**Proteins in bisected mouse metaphase II oocyte halves [1-337 of 1688]**

Single mouse metaphase II oocytes, with the zona pellucida removed, were cut into two halves of roughly equal volume under a micromanipulator, with the spindle used to orient the cut. Each half was lysed and digested directly in the vial, then analysed by mass spectrometry. The work tests whether maternal proteins are unevenly distributed in the egg, which might explain why the two cells of the 2-cell embryo differ in how much epiblast they produce. All halves are pooled here.

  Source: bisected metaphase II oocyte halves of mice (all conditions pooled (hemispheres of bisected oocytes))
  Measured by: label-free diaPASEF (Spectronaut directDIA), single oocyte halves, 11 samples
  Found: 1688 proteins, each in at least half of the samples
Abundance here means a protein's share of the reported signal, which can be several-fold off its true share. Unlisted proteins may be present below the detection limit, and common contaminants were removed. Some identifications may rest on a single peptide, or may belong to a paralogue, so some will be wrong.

Padi6 (Inactive protein-arginine deiminase type-6): 10%; Gemin5 (Gem-associated protein 5): 4.8%; Ldhb (L-lactate dehydrogenase B chain): 2.6%; Rps27a (Ubiquitin-ribosomal protein eS31 fusion protein): 2.3%; Khdc3 (KH domain-containing protein 3): 2%; Nlrp5 (NACHT, LRR and PYD domains-containing protein 5): 1.6%; Nlrp14 (NACHT, LRR and PYD domains-containing protein 14): 1.6%; Hspa8 (Heat shock cognate 71 kDa protein): 1.6%; Hsp90aa1 (Heat shock protein HSP 90-alpha): 1.2%; Uchl1 (Ubiquitin carboxyl-terminal hydrolase isozyme L1): 1.1%; Actb (Actin, cytoplasmic 1): 1.1%; Prdx1 (Peroxiredoxin-1): 1.1%; Npm2 (Nucleoplasmin-2): 1.1%; Hsp90ab1 (Heat shock protein HSP 90-beta): 1%; Ube2d3 (Ubiquitin-conjugating enzyme E2 D3): 1%; Pdia3 (Protein disulfide-isomerase A3): 0.99%; Tle6 (Transducin-like enhancer protein 6): 0.95%; Ywhaz (14-3-3 protein zeta/delta): 0.76%; Dnmt1 (DNA (cytosine-5)-methyltransferase 1): 0.76%; Tuba1b/Tuba1a (Tubulin alpha-1B chain): 0.74%; Eef1a1 (Elongation factor 1-alpha 1): 0.71%; Tubb2a (Tubulin beta-2A chain): 0.7%; Rpap1 (RNA polymerase II-associated protein 1): 0.69%; Uhrf1 (E3 ubiquitin-protein ligase UHRF1): 0.63%; Ftdc2 (Ferritin): 0.6%.
Skp1 (S-phase kinase-associated protein 1): 0.59%; Hsp90b1 (Endoplasmin): 0.58%; Fbxw28 (F-box and WD-40 domain protein 28): 0.55%; Pla2g4c (Cytosolic phospholipase A2 gamma): 0.54%; Prdx2 (Peroxiredoxin-2): 0.51%; H4c1 (Histone H4): 0.49%; Pecr (Peroxisomal trans-2-enoyl-CoA reductase): 0.48%; Rps19 (Small ribosomal subunit protein eS19): 0.47%; Gapdh (Glyceraldehyde-3-phosphate dehydrogenase): 0.47%; Bpgm (Bisphosphoglycerate mutase): 0.46%; Ooep (Oocyte-expressed protein homolog): 0.42%; Oas1e (2'-5' oligoadenylate synthetase 1E): 0.4%; Nlrp4f (Isoform of Q66X05, NACHT, LRR and PYD domains-containing protein 4F): 0.37%; Hspa5 (Endoplasmic reticulum chaperone BiP): 0.36%; Akr1b1 (Aldo-keto reductase family 1 member B1): 0.36%; Ywhag (14-3-3 protein gamma): 0.36%; Irag2 (Inositol 1,4,5-triphosphate receptor associated 2): 0.35%; H2az1/H2az2 (Histone H2A.Z): 0.35%; G6pdx (Glucose-6-phosphate 1-dehydrogenase X): 0.35%; Gyg1 (Glycogenin-1): 0.33%; Pebp1 (Phosphatidylethanolamine-binding protein 1): 0.33%; Nanp (N-acylneuraminate-9-phosphatase): 0.32%; Ftdc1 (Ferritin): 0.32%; Gm5478 (Predicted pseudogene 5478): 0.3%; S100a4 (Protein S100-A4): 0.29%.
Fbxw21 (F-box and WD-40 domain protein 21): 0.28%; Ybx2 (Isoform of Q9Z2C8, Y box protein 2): 0.28%; Aldh9a1 (4-trimethylaminobutyraldehyde dehydrogenase): 0.28%; Calr (Calreticulin): 0.27%; Astl (Astacin-like metalloendopeptidase): 0.26%; Gstm5 (Glutathione S-transferase Mu 5): 0.26%; Kbtbd8 (Kelch repeat and BTB domain-containing protein 8): 0.25%; Hspe1 (10 kDa heat shock protein, mitochondrial): 0.25%; Cfl1 (Cofilin-1): 0.25%; Anxa7 (Annexin A7): 0.24%; Ran (GTP-binding nuclear protein Ran): 0.23%; Ggct (Gamma-glutamylcyclotransferase): 0.23%; Nlrp2 (NACHT): 0.22%; Ywhae (14-3-3 protein epsilon): 0.22%; Adss2 (Adenylosuccinate synthetase isozyme 2): 0.21%; Hspa1b/Hspa1a (Heat shock 70 kDa protein 1B): 0.21%; Spata16 (Spermatogenesis-associated protein 16): 0.21%; Fbxw24 (F-box and WD-40 domain protein 24): 0.19%; Tubb2b (Tubulin beta-2B chain): 0.19%; Nlrp9b (NACHT, LRR and PYD domains-containing protein 9B): 0.19%; Hspd1 (60 kDa heat shock protein, mitochondrial): 0.19%; Fbxw19 (F-box and WD-40 domain protein 19): 0.18%; Gdpd1 (Lysophospholipase D GDPD1): 0.18%; Cltc (Clathrin heavy chain 1): 0.18%; Nudt5 (ADP-sugar pyrophosphatase): 0.18%.
Zbed3 (Zinc finger BED domain-containing protein 3): 0.17%; H3-5/H3c1/H3c2/… (Histone H3.3C): 0.17%; Ppia (Peptidyl-prolyl cis-trans isomerase A): 0.17%; Cryl1 (Lambda-crystallin homolog): 0.17%; St13 (Hsc70-interacting protein): 0.17%; Spin1 (Spindlin-1): 0.17%; Fbxw16 (F-box and WD-40 domain protein 16): 0.16%; Pkm (Pyruvate kinase PKM): 0.16%; Pfn1 (Profilin-1): 0.16%; Tmsb10 (Thymosin beta-10): 0.16%; Rdx (Radixin): 0.15%; Sugt1 (Protein SGT1 homolog): 0.15%; Ywhaq (14-3-3 protein theta): 0.15%; Tubb5 (Tubulin beta-5 chain): 0.15%; Eif4a2 (Eukaryotic initiation factor 4A-II): 0.15%; Ddb1 (DNA damage-binding protein 1): 0.14%; Eloc (Elongin-C): 0.14%; Ube2k (Ubiquitin-conjugating enzyme E2 K): 0.14%; Akr1a1 (Aldo-keto reductase family 1 member A1): 0.14%; Eno1 (Alpha-enolase): 0.13%; Hnrnpa2b1 (Heterogeneous nuclear ribonucleoproteins A2/B1): 0.13%; Rab11b/Rab11a (Ras-related protein Rab-11B): 0.13%; Lyz1 (Lysozyme C-1): 0.13%; Atp5f1b (ATP synthase F(1) complex catalytic subunit beta, mitochondrial): 0.13%; Nudc (Nuclear migration protein nudC): 0.13%.
Dppa5a (Developmental pluripotency-associated protein 5A): 0.13%; Bcl2l10 (Bcl-2-like protein 10): 0.13%; Vapa (Vesicle-associated membrane protein-associated protein A): 0.12%; Aldoa (Fructose-bisphosphate aldolase A): 0.12%; Slc25a5 (ADP/ATP translocase 2): 0.12%; Atp5f1a (ATP synthase F(1) complex subunit alpha, mitochondrial): 0.12%; Mdh2 (Malate dehydrogenase, mitochondrial): 0.12%; Ak4 (Adenylate kinase 4, mitochondrial): 0.12%; Gsta4 (Glutathione S-transferase A4): 0.12%; Mtmr14 (Phosphatidylinositol-3,5-bisphosphate 3-phosphatase MTMR14): 0.11%; Chchd2 (Coiled-coil-helix-coiled-coil-helix domain-containing protein 2): 0.11%; S100a6 (Protein S100-A6): 0.11%; Ckb (Creatine kinase B-type): 0.11%; Uba1 (Ubiquitin-like modifier-activating enzyme 1): 0.11%; Eef2 (Elongation factor 2): 0.11%; Plaa (Phospholipase A-2-activating protein): 0.11%; Galm (Galactose mutarotase): 0.11%; Stip1 (Stress-induced-phosphoprotein 1): 0.11%; Aldh7a1 (Alpha-aminoadipic semialdehyde dehydrogenase): 0.1%; Cs (Citrate synthase, mitochondrial): 0.1%; Gdf9 (Growth/differentiation factor 9): 0.1%; H2bc7/H2bc14/H2bc3/… (Histone H2B type 1-F/J/L): 0.1%; Glrx (Glutaredoxin-1): 0.1%; Mgst3 (Glutathione S-transferase 3, mitochondrial): 0.1%; Oog4 (Oog4 protein): 0.1%.
Cul1 (Cullin-1): 0.099%; Kpnb1 (Importin subunit beta-1): 0.099%; Vim (Vimentin): 0.098%; Paox (Peroxisomal N(1)-acetyl-spermine/spermidine oxidase): 0.097%; Prdx5 (Peroxiredoxin-5, mitochondrial): 0.097%; Aldh2 (Aldehyde dehydrogenase, mitochondrial): 0.097%; Eef1g (Elongation factor 1-gamma): 0.096%; Igf2bp2 (Insulin-like growth factor 2 mRNA-binding protein 2): 0.095%; Eif4a1 (Eukaryotic initiation factor 4A-I): 0.095%; Rab14 (Ras-related protein Rab-14): 0.094%; Otub1 (Ubiquitin thioesterase OTUB1): 0.094%; Arg2 (Arginase-2, mitochondrial): 0.092%; Vcp (Transitional endoplasmic reticulum ATPase): 0.091%; Aass (Alpha-aminoadipic semialdehyde synthase, mitochondrial): 0.091%; Ogdh (2-oxoglutarate dehydrogenase complex component E1): 0.09%; Pdia6 (Protein disulfide-isomerase A6): 0.089%; Nme2 (Nucleoside diphosphate kinase B): 0.088%; Rufy1 (RUN and FYVE domain-containing protein 1): 0.088%; Mif (Macrophage migration inhibitory factor): 0.087%; Rps12 (Small ribosomal subunit protein eS12): 0.087%; Pgk1 (Phosphoglycerate kinase 1): 0.086%; Gdi2 (Rab GDP dissociation inhibitor beta): 0.085%; P4hb (Protein disulfide-isomerase): 0.084%; Eif5a (Eukaryotic translation initiation factor 5A-1): 0.083%; Arf3/Arf1 (ADP-ribosylation factor 3): 0.082%.
Rpl27a (Large ribosomal subunit protein uL15): 0.082%; Eftud2 (116 kDa U5 small nuclear ribonucleoprotein component): 0.08%; Lsm14b (Protein LSM14 homolog B): 0.08%; Rps9 (Small ribosomal subunit protein uS4): 0.08%; Carhsp1 (Calcium-regulated heat stable protein 1): 0.079%; Arf5 (ADP-ribosylation factor 5): 0.079%; Elob (Elongin-B): 0.078%; Cfl2 (Cofilin-2): 0.078%; Slc25a3 (Solute carrier family 25 member 3): 0.078%; Clta (Isoform of O08585, Clathrin light chain): 0.077%; Sh3bgrl3 (SH3 domain-binding glutamic acid-rich-like protein 3): 0.076%; Hspa9 (Stress-70 protein, mitochondrial): 0.075%; Rack1 (Small ribosomal subunit protein RACK1): 0.074%; Psmf1 (Proteasome inhibitor PI31 subunit): 0.074%; Tubb3 (Tubulin beta-3 chain): 0.073%; Myl6 (Myosin light polypeptide 6): 0.073%; Rps14 (Small ribosomal subunit protein uS11): 0.072%; Tcl1a (T-cell leukemia/lymphoma protein 1A): 0.071%; Miox (Inositol oxygenase): 0.071%; Cdo1 (Cysteine dioxygenase type 1): 0.071%; Phb2 (Prohibitin-2): 0.07%; Rps18 (Small ribosomal subunit protein uS13): 0.07%; Ezhip (EZH inhibitory protein): 0.069%; Myo9b (Unconventional myosin-IXb): 0.069%, found in 10 of 11; Fbxw18 (Expressed sequence C85627): 0.069%.
Ndufa4 (Cytochrome c oxidase subunit NDUFA4): 0.068%; Pdia4 (Protein disulfide-isomerase A4): 0.068%; Gmds (GDP-mannose 4,6 dehydratase): 0.068%; Pdcd5 (Programmed cell death protein 5): 0.067%; Acox3 (Peroxisomal acyl-coenzyme A oxidase 3): 0.066%; Anxa2 (Annexin A2): 0.066%; Nipsnap2 (Protein NipSnap homolog 2): 0.066%; Tpd52 (Tumor protein D52): 0.066%; Tpm1 (Isoform of P58771, Tropomyosin alpha-1 chain): 0.066%; Hspa4 (Isoform of Q61316, Heat shock 70 kDa protein 4): 0.066%; Cct6a (T-complex protein 1 subunit zeta): 0.066%; Tmem14c (Transmembrane protein 14C): 0.065%; Ddx6 (Probable ATP-dependent RNA helicase DDX6): 0.065%; Slc25a31 (ADP/ATP translocase 4): 0.065%; Gstp1 (Glutathione S-transferase P 1): 0.065%; Prdx3 (Thioredoxin-dependent peroxide reductase, mitochondrial): 0.065%; Hnrnpf (Heterogeneous nuclear ribonucleoprotein F): 0.065%; Dnaja2 (DnaJ homolog subfamily A member 2): 0.064%; Nsf (Vesicle-fusing ATPase): 0.064%; Plat (Tissue-type plasminogen activator): 0.064%; Lcp1 (Plastin-2): 0.063%; Hint1 (Adenosine 5'-monophosphoramidase HINT1): 0.063%; Rps15a (Small ribosomal subunit protein uS8): 0.062%; Adk (Adenosine kinase): 0.061%; Nap1l4 (Nucleosome assembly protein 1-like 4): 0.061%.
Rpl8 (Large ribosomal subunit protein uL2): 0.06%; Rps8 (Small ribosomal subunit protein eS8): 0.06%; Hnrnpu (Heterogeneous nuclear ribonucleoprotein U): 0.06%; Fkbp2 (Peptidyl-prolyl cis-trans isomerase FKBP2): 0.06%; Cyb5r3 (NADH-cytochrome b5 reductase 3): 0.059%; Pabpc1l (Polyadenylate-binding protein 1-like): 0.059%; Cops3 (COP9 signalosome complex subunit 3): 0.059%; Rpl22 (Large ribosomal subunit protein eL22): 0.059%; Gda (Guanine deaminase): 0.059%; Nedd8 (Ubiquitin-like protein NEDD8): 0.058%; Ldhc (L-lactate dehydrogenase C chain): 0.058%; Idh3a (Isocitrate dehydrogenase [NAD] subunit alpha, mitochondrial): 0.058%; Ahsa1 (Activator of 90 kDa heat shock protein ATPase homolog 1): 0.058%; Rpl27 (Large ribosomal subunit protein eL27): 0.058%; D1Pas1 (Putative ATP-dependent RNA helicase Pl10): 0.057%; Cox5b (Cytochrome c oxidase subunit 5B, mitochondrial): 0.057%; Cct2 (T-complex protein 1 subunit beta): 0.057%; Ahcy (Adenosylhomocysteinase): 0.057%; Dad1 (Dolichyl-diphosphooligosaccharide--protein glycosyltransferase subunit DAD1): 0.057%; Krt18 (Keratin, type I cytoskeletal 18): 0.057%; Fbxw15 (F-box/WD repeat-containing protein 15): 0.057%; Ppib (Peptidyl-prolyl cis-trans isomerase B): 0.056%; Marchf5 (E3 ubiquitin-protein ligase MARCHF5): 0.056%; Hsph1 (Heat shock protein 105 kDa): 0.056%; Oas1d (Inactive 2'-5'-oligoadenylate synthase 1D): 0.056%.
Rpl31 (Large ribosomal subunit protein eL31): 0.055%; Phb1 (Prohibitin 1): 0.055%; Hnrnpk (Heterogeneous nuclear ribonucleoprotein K): 0.055%; Psmd9 (26S proteasome non-ATPase regulatory subunit 9): 0.055%; Myg1 (MYG1 exonuclease): 0.055%, found in 10 of 11; Tuba4a (Tubulin alpha-4A chain): 0.055%; Ywhah (14-3-3 protein eta): 0.054%; Elobl (Elongin B-like): 0.054%; Rps13 (Small ribosomal subunit protein uS15): 0.054%; Mvp (Isoform of Q9EQK5, Major vault protein): 0.054%; Tsc22d1 (TSC22 domain family protein 1): 0.053%; Rps3 (Small ribosomal subunit protein uS3): 0.053%; Rpl5 (Large ribosomal subunit protein uL18): 0.053%; Cct4 (T-complex protein 1 subunit delta): 0.053%; Cct3 (T-complex protein 1 subunit gamma): 0.053%; Ywhab (14-3-3 protein beta/alpha): 0.053%; Cox7c (Cytochrome c oxidase subunit 7C, mitochondrial): 0.053%; Cct7 (T-complex protein 1 subunit eta): 0.052%; Cdk1 (Cyclin-dependent kinase 1): 0.052%; Gnpda2 (Glucosamine-6-phosphate deaminase 2): 0.052%; Khdc1a/Khdc1c (KH homology domain-containing protein 1A): 0.052%; Tubb6 (Tubulin beta-6 chain): 0.052%; Anxa1 (Annexin A1): 0.051%; Dnaja4 (DnaJ homolog subfamily A member 4): 0.051%; Calm1/Calm2/Calm3 (Calmodulin-1): 0.051%.
Nsfl1c (NSFL1 cofactor p47): 0.051%; Rpl6 (Large ribosomal subunit protein eL6): 0.051%; Parl (Presenilin-associated rhomboid-like protein, mitochondrial): 0.05%; Rad23b (UV excision repair protein RAD23 homolog B): 0.05%; Mat2b (Methionine adenosyltransferase 2 subunit beta): 0.05%; Rps23 (Small ribosomal subunit protein uS12): 0.05%; Eif1a/Eif1ax (Eukaryotic translation initiation factor 1A): 0.05%; Pgs1 (CDP-diacylglycerol--glycerol-3-phosphate 3-phosphatidyltransferase, mitochondrial): 0.049%; Set (Protein SET): 0.049%; Tubb4b (Tubulin beta-4B chain): 0.049%; Canx (Calnexin): 0.049%; Obox1 (Oocyte-specific homeobox protein 1): 0.048%; Vdac3 (Non-selective voltage-gated ion channel VDAC3): 0.048%; Tcp1 (T-complex protein 1 subunit alpha): 0.048%; Eef1d (Isoform of P57776, Elongation factor 1-delta): 0.048%; Rpl19 (Large ribosomal subunit protein eL19): 0.047%; Fbxw26 (F-box and WD-40 domain protein 26): 0.047%; Rps7 (Small ribosomal subunit protein eS7): 0.047%; Acp1 (Low molecular weight phosphotyrosine protein phosphatase): 0.047%; Myl12b (Myosin regulatory light chain 12B): 0.047%; Dppa3 (Developmental pluripotency-associated protein 3): 0.047%; Anxa6 (Annexin A6): 0.047%; Cand1 (Cullin-associated NEDD8-dissociated protein 1): 0.047%; Pcbp2 (Poly(rC)-binding protein 2): 0.046%; Srsf1 (Serine/arginine-rich splicing factor 1): 0.046%.
Rpl10 (Large ribosomal subunit protein uL16): 0.046%; Cltb (Clathrin light chain B): 0.046%; Rpl3 (Large ribosomal subunit protein uL3): 0.046%; Arhgdia (Rho GDP-dissociation inhibitor 1): 0.046%; Cops2 (COP9 signalosome complex subunit 2): 0.046%; Rpl23a (Large ribosomal subunit protein uL23): 0.046%; Rpn1 (Dolichyl-diphosphooligosaccharide--protein glycosyltransferase subunit 1): 0.046%; Myh9 (Myosin-9): 0.045%; Tomm34 (Mitochondrial import receptor subunit TOM34): 0.045%; Banf1 (Barrier-to-autointegration factor): 0.045%; AU015836 (AU015836 protein): 0.045%; Atp2a2 (Sarcoplasmic/endoplasmic reticulum calcium ATPase 2): 0.044%; Rab2a (Ras-related protein Rab-2A): 0.044%; Wdr1 (WD repeat-containing protein 1): 0.044%; Cct5 (T-complex protein 1 subunit epsilon): 0.044%; Rbx1 (E3 ubiquitin-protein ligase RBX1): 0.044%; Ube2m (NEDD8-conjugating enzyme Ubc12): 0.044%; Rab1b (Ras-related protein Rab-1B): 0.044%; Glo1 (Lactoylglutathione lyase): 0.044%; Ddx19a (ATP-dependent RNA helicase DDX19A): 0.044%; Pcbp1 (Poly(rC)-binding protein 1): 0.043%; Anp32b (Acidic leucine-rich nuclear phosphoprotein 32 family member B): 0.043%; Ecpas (Proteasome adapter and scaffold protein ECM29): 0.043%; Ubfd1 (Ubiquitin domain-containing protein UBFD1): 0.043%; Rpl4 (Large ribosomal subunit protein uL4): 0.043%.
Acat1 (Acetyl-CoA acetyltransferase, mitochondrial): 0.043%; Fn1 (Fibronectin): 0.043%; Rpsa (Small ribosomal subunit protein uS2): 0.043%; Rbbp7 (Histone-binding protein RBBP7): 0.043%; Eif4enif1 (Eukaryotic translation initiation factor 4E transporter): 0.043%; Sdhd (Succinate dehydrogenase [ubiquinone] cytochrome b small subunit, mitochondrial): 0.043%; Rab1a (Ras-related protein Rab-1A): 0.043%; Tmed10 (Transmembrane emp24 domain-containing protein 10): 0.042%; Hsd17b4 (Peroxisomal multifunctional enzyme type 2): 0.042%; Rbpms2 (RNA-binding protein with multiple splicing 2): 0.042%; Nasp (Isoform of Q99MD9, Nuclear autoantigenic sperm protein): 0.042%; Akr7a2 (Aflatoxin B1 aldehyde reductase member 2): 0.042%; Cops7a (COP9 signalosome complex subunit 7a): 0.042%; Rpl35 (Large ribosomal subunit protein uL29): 0.042%; Tbca (Tubulin-specific chaperone A): 0.042%; Rps27 (Small ribosomal subunit protein eS27): 0.041%; Txn (Thioredoxin): 0.041%; Hnrnpa1 (Heterogeneous nuclear ribonucleoprotein A1): 0.041%; Nexn (Nexilin): 0.041%; Tpt1 (Translationally-controlled tumor protein): 0.041%; Rps20 (Small ribosomal subunit protein uS10): 0.04%; Ptma (Prothymosin alpha): 0.04%; Actn4 (Alpha-actinin-4): 0.04%; Rps6 (Small ribosomal subunit protein eS6): 0.04%; Tacc3 (Transforming acidic coiled-coil-containing protein 3): 0.04%.
Ube2v2 (Ubiquitin-conjugating enzyme E2 variant 2): 0.04%; Get3 (ATPase GET3): 0.04%; Rps2 (Small ribosomal subunit protein uS5): 0.039%; G3bp2 (Ras GTPase-activating protein-binding protein 2): 0.039%; Vdac2 (Non-selective voltage-gated ion channel VDAC2): 0.039%; Rpn2 (Isoform of Q9DBG6, Dolichyl-diphosphooligosaccharide--protein glycosyltransferase subunit 2): 0.039%; Paip1 (Polyadenylate-binding protein-interacting protein 1): 0.039%; Pafah1b1 (Platelet-activating factor acetylhydrolase IB subunit beta): 0.039%; Gps1 (COP9 signalosome complex subunit 1): 0.039%; Rpl28 (Large ribosomal subunit protein eL28): 0.039%; Sec61b (Protein transport protein Sec61 subunit beta): 0.038%; Dld (Dihydrolipoyl dehydrogenase, mitochondrial): 0.038%.

Padi6 is the top-ranked protein, with Khdc3, Nlrp5, Nlrp14, Tle6 and Ooep also high; these are members of, or associated with, the oocyte-specific subcortical maternal complex. Maternal chromatin factors including Npm2, Dnmt1 and Uhrf1 rank high as well. Oas1e is also detected among the more abundant rows.